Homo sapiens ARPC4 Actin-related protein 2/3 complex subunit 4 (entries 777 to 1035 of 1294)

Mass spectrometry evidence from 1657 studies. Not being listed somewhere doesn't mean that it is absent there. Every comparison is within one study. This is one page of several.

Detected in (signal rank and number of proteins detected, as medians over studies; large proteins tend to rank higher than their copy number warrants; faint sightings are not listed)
- right ventricle myocardium	#970 of 2600 (1 study)
- uterine fluid	#930 of 2400 (1 study)
- nasal mucosa	#930 of 2400 (2 studies, 470 to 1400)
- AMO-1 cells	#1200 of 3900 (2 studies, 1100 to 1300)
- SNU-423 cells	#1500 of 6600 (1 study)
- MRC-5 cells (Homo sapiens with Simian adenovirus Y25 with Severe acute respiratory syndrome coronavirus 2)	#1500 of 5900 (1 study)
- pleura	#1400 of 5500 (1 study)
- neuroblastoma cells	#920 of 2300 (2 studies, 290 to 1500)
- HepaRG cells	#900 of 2200 (3 studies, 860 to 950)
- bone marrow plasma cells	#1300 of 4900 (2 studies, 1300 to 1400)
- mitral valve	#1100 of 3000 (1 study)
- 3D intestinal model	#640 of 1100 (1 study)
- SNU-C5 cells (Homo sapiens with Escherichia coli)	#1900 of 9100 (1 study)
- iPSC-derived retinal pigment epithelium	#1700 of 7600 (1 study)
- astrocytes (Homo sapiens with Severe acute respiratory syndrome coronavirus 2)	#1500 of 5600 (1 study)
- iPSC-derived podocytes	#1200 of 3400 (1 study)
- trophoblast stem cells	#1400 of 5200 (2 studies, 590 to 2300)
- MDA-MB-231-LM2 cells	#1500 of 5600 (1 study)
- LUHMES cells	#1400 of 4700 (2 studies, 560 to 2200)
- iPSC-derived neural cells	#1800 of 8300 (1 study)
- dorsolateral prefrontal cortex	#1100 of 2800 (1 study)
- proximal tubular epithelial cells	#1600 of 6400 (1 study)
- C-33 A cells	#760 of 1400 (1 study)
- HCA2 fibroblasts	#910 of 2000 (1 study)
- valve interstitial cells	#1800 of 7600 (1 study)
- lymphoblastoid cells	#1200 of 3600 (2 studies)
- PEO1 cells	#1600 of 6300 (1 study)
- iPSC-derived neural stem cells	#810 of 1500 (1 study)
- BT40 cells	#1400 of 4600 (1 study)
- astrocytes (Homo sapiens with Human immunodeficiency virus 1 with Severe acute respiratory syndrome coronavirus 2)	#1600 of 5600 (1 study)
- SNU-C5 cells	#1900 of 8000 (1 study)
- intestinal organoids	#720 of 1200 (2 studies, 460 to 990)
- MOLT-4 cells	#1600 of 5600 (2 studies, 1100 to 2100)
- muscle-tendon tissue	#1200 of 3000 (1 study)
- H1944 cells	#1100 of 2700 (1 study)
- SU-DIPGXIII cells	#1100 of 2600 (1 study)
- oocytes	#930 of 1900 (1 study)
- mammary epithelial and breast cancer cell lines	#1400 of 4300 (1 study)
- TEX cells	#1800 of 6800 (1 study)
- RPMI-8226 cells	#1700 of 6200 (2 studies, 840 to 2500)
- SUIT-2 cells	#1000 of 2300 (2 studies, 740 to 1300)
- neural stem cell spheroids	#1100 of 2600 (1 study)
- KBM-7 cells	#1900 of 7500 (1 study)
- ACH-3P cells	#1100 of 2600 (1 study)
- urine	#1000 of 2200 (5 studies, 530 to 1700)
- RD cells (Homo sapiens with Enterovirus A71)	#1100 of 2600 (1 study)
- HCT-15 cells	#1700 of 5900 (2 studies, 350 to 3000)
- HPDE cells	#1100 of 2500 (1 study)
- GSC456 glioblastoma stem cells	#1800 of 7000 (1 study)
- Hep3B2.1-7 cells	#1800 of 6600 (1 study)
- 92-1 cells	#1200 of 2900 (1 study)
- TIG-3 cells	#1800 of 6700 (1 study)
- HFF cells infected with parasites (Toxoplasma gondii with Homo sapiens)	#1400 of 4000 (1 study)
- BT12 cells	#1100 of 2400 (1 study)
- 1BR3-hTERT cells	#1900 of 7400 (1 study)
- H226 cells	#1300 of 3100 (1 study)
- ERα-CALUX cells	#1600 of 4700 (1 study)
- A549-hACE2 cells (Homo sapiens with Severe acute respiratory syndrome coronavirus 2)	#1900 of 6700 (1 study)
- epithelial cells	#1200 of 2900 (1 study)
- glioblastoma stem cells	#1200 of 2900 (2 studies, 960 to 1500)
- bone marrow reticulocytes	#960 of 1700 (1 study)
- intracellular in epithelial cells (Pseudomonas aeruginosa with Homo sapiens)	#1500 of 4200 (1 study)
- SiHa cells	#880 of 1400 (1 study)
- MEL202 R625G-DEG cells	#2100 of 7900 (1 study)
- urothelial tumoroids	#1400 of 3800 (1 study)
- A431/CCKBR cells	#1400 of 3500 (1 study)
- testis	#1500 of 3900 (2 studies, 740 to 2200)
- cancer cell lines	#2000 of 6900 (2 studies, 1800 to 2100)
- A549 cells (Homo sapiens with Simian adenovirus Y25 with Severe acute respiratory syndrome coronavirus 2)	#1900 of 6400 (1 study)
- iPSC-derived neural stem cells (Homo sapiens with Zika virus)	#900 of 1500 (1 study)
- OMM2.3 cells	#1400 of 3300 (1 study)
- A549-hACE2 cells	#1900 of 6700 (1 study)
- C-28/I2 cells	#1500 of 3800 (1 study)
- SGBS preadipocytes	#1200 of 2600 (1 study)
- urothelial tumor cells	#1500 of 3700 (1 study)
- iPSC-derived neural stem cells (Homo sapiens with Dengue virus)	#950 of 1500 (1 study)
- oral squamous cell carcinoma tissue	#1000 of 1700 (1 study)
- retina	#1600 of 4100 (2 studies, 930 to 2200)
- Huh7 cells (Homo sapiens with Poliovirus)	#1000 of 1800 (1 study)
- HFFF2 cells (Homo sapiens with Human betaherpesvirus 5)	#2100 of 6800 (1 study)
- Ewing sarcoma xenograft tumors (Homo sapiens with Mus musculus)	#1900 of 5600 (1 study)
- fibroblasts (Homo sapiens with Human betaherpesvirus 5)	#2100 of 6900 (1 study)
- right atrium	#1900 of 5200 (2 studies, 1300 to 2500)
- Huh7 cells (Homo sapiens with MERS coronavirus)	#2200 of 6900 (1 study)
- mammary xenograft tumor (Homo sapiens with Mus musculus)	#2400 of 8100 (1 study)
- acute myeloid leukemia cells	#1700 of 4300 (1 study)
- H1688 cells	#1200 of 2200 (1 study)
- ovarian clear cell carcinoma cells	#2100 of 6100 (1 study)
- VL-17A cells	#2100 of 6100 (1 study)
- A549 cells (Homo sapiens with Severe acute respiratory syndrome coronavirus 2)	#1700 of 4100 (4 studies, 580 to 3500)
- left atrial appendage	#1300 of 2200 (1 study)
- iris	#1400 of 2800 (1 study)
- 1411H cells	#1300 of 2100 (1 study)
- skeletal muscle fibers	#1300 of 2200 (3 studies, 1300 to 1500)
- OV231 cells	#2400 of 7200 (1 study)
- KMS-34 cells	#2000 of 4700 (1 study)
- Patu-T cells	#1500 of 2800 (1 study)
- SK-N-BE(2) cells (Homo sapiens with Human alphaherpesvirus 3)	#2200 of 5600 (1 study)
- embryoid bodies	#2500 of 7200 (1 study)
- OCI-Ly1 cells	#2700 of 7900 (1 study)
- NCI-H1568 cells	#2600 of 7200 (1 study)
- CHP-212 cells	#1300 of 1900 (1 study)
- BeWo b30 cells	#1900 of 4000 (1 study)
- metastatic pancreatic ductal adenocarcinoma tumor	#2700 of 7000 (1 study)
- NCH82 cells	#1600 of 2600 (1 study)
- HFFF-TERT fibroblasts (Homo sapiens with Human betaherpesvirus 5)	#2800 of 7000 (2 studies, 2700 to 2800)
- naive pluripotent stem cells	#2300 of 4300 (1 study)
- HEK293T cells (Homo sapiens with Severe acute respiratory syndrome coronavirus 2)	#2700 of 5200 (1 study)
- fibroblasts (Homo sapiens with Murine respirovirus)	#3200 of 7300 (1 study)
- renal proximal tubular epithelial cells (Homo sapiens with BK polyomavirus)	#3300 of 7500 (1 study)
- urothelial cells (Homo sapiens with BK polyomavirus)	#3400 of 7500 (1 study)
- RC-K8 cells	#3500 of 7800 (1 study)
- renal proximal tubular epithelial cells	#3500 of 7500 (1 study)
- D283 Med cells	#3900 of 9600 (1 study)
- urothelial cells	#3600 of 7500 (1 study)
- JJN-3 cells	#3800 of 8400 (1 study)
- NCI-H929 cells	#4300 of 8500 (1 study)
- K029A cells	#4100 of 6300 (1 study)

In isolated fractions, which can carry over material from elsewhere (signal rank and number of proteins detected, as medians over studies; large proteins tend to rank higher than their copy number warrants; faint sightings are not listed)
- activated naive B cells, organelles	#11 of 470 (1 study)
- activated naive B cells, nucleus	#8 of 86 (1 study)
- foreskin fibroblasts, nucleus	#61 of 4500 (1 study)
- THP-1 cells, culture medium	#48 of 2000 (1 study)
- foreskin fibroblasts, cytoplasm	#110 of 5900 (1 study)
- activated naive B cells, cytoplasm	#39 of 560 (1 study)
- monocyte-derived macrophages, culture medium	#53 of 930 (1 study)
- iPSC-derived cardiac fibroblast matrix, decellularized extracellular matrix	#150 of 5700 (1 study)
- neutrophils, cytosol	#86 of 1500 (1 study)
- engineered vascular tissue, soluble extract	#200 of 8100 (1 study)
- ASC52telo cells, extracellular vesicles	#140 of 3700 (1 study)
- fibroblasts, mitochondria-enriched membranes	#130 of 3100 (1 study)
- RT4 cells, amyloid fraction	#90 of 1300 (1 study)
- activated naive B cells, membranes	#43 of 290 (1 study)
- platelets, extracellular vesicles	#73 of 810 (1 study)
- MDA-MB-231 cells, cytosol	#180 of 4200 (1 study)
- mesenchymal stromal cells, extracellular vesicles	#130 of 2200 (1 study)
- BEAS-2B cells, nucleus	#180 of 3600 (1 study)
- PLB-985 cells, extracellular vesicles	#120 of 1500 (1 study)
- MT-2 cells, culture medium (Homo sapiens with human T-lymphotropic virus 1)	#96 of 830 (1 study)
- HL-60 cells, SMA-resistant membranes	#130 of 1400 (1 study)
- engineered vascular tissue, ECM-enriched extract (guanidine)	#310 of 7800 (1 study)
- PLB-985 cells, extracellular vesicles (Homo sapiens with Aspergillus fumigatus)	#140 of 1500 (1 study)
- A549 cells, early endosomes (Homo sapiens with Influenza A virus)	#300 of 7400 (1 study)
- brain microvascular endothelial cells, extracellular vesicles	#140 of 1500 (3 studies, 120 to 460)
- CD4+ T cells, extracellular vesicles	#120 of 1000 (1 study)
- U2OS cells, mitochondrial membranes	#230 of 3600 (1 study)
- endometrial tumor, extracellular vesicles	#120 of 900 (1 study)
- MCF-7 cells, extracellular vesicles	#180 of 2100 (3 studies, 150 to 400)
- BLaER1 cells, chromatin	#280 of 4800 (1 study)
- THP-1 macrophages, culture medium	#140 of 1100 (2 studies)
- MCF10A cells, extracellular vesicles	#150 of 1300 (2 studies, 130 to 180)
- lung, soluble fraction	#200 of 2300 (1 study)
- CD8+ T cells, extracellular vesicles	#100 of 580 (1 study)
- angular gyrus, Sarkosyl-soluble fraction	#280 of 4000 (1 study)
- KE-37 cells, centrosomes	#250 of 3000 (1 study)
- MHCCLM3 cells, extracellular vesicles	#180 of 1500 (1 study)
- amniotic fluid, extracellular vesicles	#270 of 3400 (3 studies, 270 to 360)
- platelets, secretome	#210 of 1900 (1 study)
- LS1034 cells, culture medium	#360 of 5700 (1 study)
- A549 cells, late endosomes (Homo sapiens with Influenza A virus)	#410 of 7200 (1 study)
- BEAS-2B cells, cytoplasm	#300 of 3800 (1 study)
- umbilical vein endothelial cells, mitochondria	#260 of 2900 (1 study)
- umbilical vein endothelial cells, mitochondria (Homo sapiens with Acinetobacter baumannii)	#250 of 2600 (1 study)
- vascular smooth muscle cells, extracellular vesicles	#300 of 3900 (1 study)
- ARPE-19 cells, early endosomes	#250 of 2600 (1 study)
- regulatory T cells, extracellular vesicles	#140 of 840 (1 study)
- HUVEC, culture medium	#270 of 3100 (1 study)
- ARPE-19 cells, extracellular vesicles	#210 of 1700 (1 study)
- blood plasma, depleted of abundant proteins	#230 of 2000 (4 studies, 170 to 450)
- appendix, lysosome-enriched fraction	#240 of 2100 (1 study)
- HPDE6-C7 cells, cell-derived extracellular matrix	#130 of 570 (1 study)
- natural killer cells, extracellular vesicles	#140 of 700 (1 study)
- iPSC-derived cardiomyocytes, culture medium	#210 of 1500 (1 study)
- T cells, extracellular vesicles	#130 of 560 (1 study)
- SW480 cells, culture medium	#340 of 3700 (2 studies, 210 to 460)
- NBL-S cells, plasma membrane	#390 of 4800 (1 study)
- circulating angiogenic cells, culture medium	#190 of 1100 (1 study)
- MHCC97L cells, extracellular vesicles	#220 of 1500 (1 study)
- U937 cells, culture medium	#260 of 2100 (1 study)
- HT-29 cells, culture medium	#270 of 2200 (1 study)
- HEK293T cells, microsomes	#460 of 6400 (1 study)
- cancer-associated myofibroblasts, culture medium	#190 of 1000 (1 study)
- blood plasma, extracellular vesicles	#180 of 950 (7 studies, 120 to 260)
- dermal fibroblasts, extracellular matrix	#220 of 1400 (1 study)
- ascites, extracellular vesicles	#320 of 2900 (1 study)
- HEK293F cells, cytoplasm	#450 of 5700 (1 study)
- saliva, extracellular vesicles	#200 of 1100 (1 study)
- spinal microtissues, culture medium	#180 of 830 (1 study)
- LoVo cells, culture medium	#280 of 2100 (1 study)
- Capan-2 cells, culture medium	#150 of 560 (1 study)
- MCF-7 cells, culture medium	#150 of 580 (1 study)
- trophectoderm stem cells, extracellular vesicles	#300 of 2300 (1 study)
- HIPEC cells, extracellular vesicles	#300 of 2200 (1 study)
- HEK293F cells, nucleus	#460 of 5100 (1 study)
- coronary artery endothelial cells, nucleus	#220 of 1200 (1 study)
- apoptotic bodies, extracellular vesicles	#310 of 2200 (1 study)
- MDA-MB-231 cells, extracellular vesicles	#290 of 2000 (3 studies, 260 to 420)
- T24 cells, extracellular matrix	#200 of 880 (1 study)
- C91/PL cells, virions (Homo sapiens with Human T-lymphotropic virus 1)	#310 of 2100 (1 study)
- HIPEC cells, extracellular vesicles (Homo sapiens with Human betaherpesvirus 5)	#330 of 2300 (1 study)
- virions (Zaire ebolavirus with Homo sapiens)	#400 of 3300 (1 study)
- HUVEC, extracellular matrix deposit	#280 of 1700 (1 study)
- HEK293F cells, sucrose cushion pellet	#310 of 2000 (1 study)
- dental pulp stem cells, culture medium	#340 of 2300 (1 study)
- Jurkat cells, extracellular vesicles	#460 of 4100 (2 studies, 410 to 510)
- HT-29 cells, extracellular vesicles	#340 of 2300 (1 study)
- bone marrow, extracellular vesicles	#220 of 950 (1 study)
- brain microvascular endothelial cells, culture medium	#300 of 1700 (1 study)
- PC-3 cells, extracellular vesicles	#430 of 3600 (1 study)
- mammary epithelial cells, ribosomes	#220 of 880 (1 study)
- HCT116 cells, culture medium	#360 of 2400 (1 study)
- substantia nigra, neuromelanin granules	#310 of 1800 (1 study)
- stem cells from human exfoliated deciduous teeth, culture medium	#340 of 2100 (1 study)
- blood serum, depleted of abundant proteins	#260 of 1200 (1 study)
- MOLM-14 cells, extracellular vesicles	#400 of 2800 (1 study)
- HT-1197 cells, amyloid fraction	#290 of 1500 (1 study)
- NB-EBC1 cells, plasma membrane	#540 of 5000 (1 study)
- virions (Human betaherpesvirus 5 with Homo sapiens)	#370 of 2300 (2 studies, 360 to 380)
- NLF cells, plasma membrane	#510 of 4300 (1 study)
- OMM2.5 cells, extracellular vesicles	#320 of 1600 (1 study)
- bone marrow mesenchymal stem cells, culture medium	#240 of 870 (1 study)
- SK-OV-3 cells, extracellular vesicles	#280 of 1200 (1 study)
- glioma cells, extracellular vesicles	#250 of 980 (1 study)
- Huh7 cells, culture medium	#310 of 1400 (1 study)
- COLO 205 cells, culture medium	#380 of 2200 (1 study)
- MIA PaCa-2 cells, soluble fraction	#360 of 2000 (1 study)
- WI-26 fibroblasts, culture medium	#360 of 2000 (1 study)
- aorta, anion exchange late peak	#280 of 1200 (1 study)
- MCF7 cells, membrane and organelle fraction	#350 of 1800 (1 study)
- breast fibroblasts, extracellular vesicles	#350 of 1900 (1 study)
- Caco-2 cells, culture medium	#370 of 2100 (2 studies, 290 to 460)
- LNCaP cells, extracellular vesicles	#510 of 3800 (1 study)
- bronchial epithelial cells, mucus	#520 of 4000 (1 study)
- breast cancer cell lines, culture medium	#320 of 1500 (1 study)
- MEG-01 cells, secretome	#410 of 2300 (1 study)
- aorta, whole extract	#300 of 1200 (1 study)
- MDA-MB-231 cells, sheddome supernatant	#390 of 2100 (1 study)
- 3D bone model, culture medium	#410 of 2300 (1 study)
- A431 cells, culture medium	#290 of 1100 (1 study)
- liver, S9 fraction	#260 of 850 (1 study)
- U2OS cells, chromatin	#530 of 3600 (2 studies, 450 to 610)
- KG-1a cells, SMA-resistant membranes	#450 of 2700 (1 study)
- iPSC-derived motor neurons, synaptosomes	#510 of 3300 (1 study)
- AGS cells, extracellular vesicles (Homo sapiens with Helicobacter pylori)	#350 of 1600 (1 study)
- NCI-H358 tumoroids, extracellular matrix extract	#450 of 2500 (1 study)
- bronchoalveolar lavage fluid, depleted of abundant proteins	#370 of 1700 (1 study)
- NCI-H358 cells in decellularized lung scaffold, extracellular matrix extract (Homo sapiens with Rattus norvegicus)	#490 of 3000 (1 study)
- fibroblasts, culture medium	#380 of 1700 (1 study)
- pancreatic stellate cells, culture medium	#420 of 2100 (1 study)
- skin, cellular extract	#360 of 1500 (1 study)
- 16HBE14o- cells, extracellular vesicles	#320 of 1200 (1 study)
- fetal cortex cerebroids, cellular CHAPS-soluble fraction	#480 of 2700 (1 study)
- nasal epithelial cells, mucus	#590 of 4000 (1 study)
- MDA-MB-231 cells, culture medium	#470 of 2500 (2 studies, 200 to 740)
- MDA-MB-231 cells, nucleus	#640 of 4600 (1 study)
- white matter, extracellular vesicles	#560 of 3500 (1 study)
- U2OS cells, microtubule-enriched residue	#510 of 2800 (1 study)
- breast cancer bone metastatic cells, Dact1 condensates	#310 of 1100 (1 study)
- IMR-90 cells, lysosomes	#350 of 1300 (1 study)
- glioblastoma cells, culture medium	#470 of 2300 (2 studies, 420 to 520)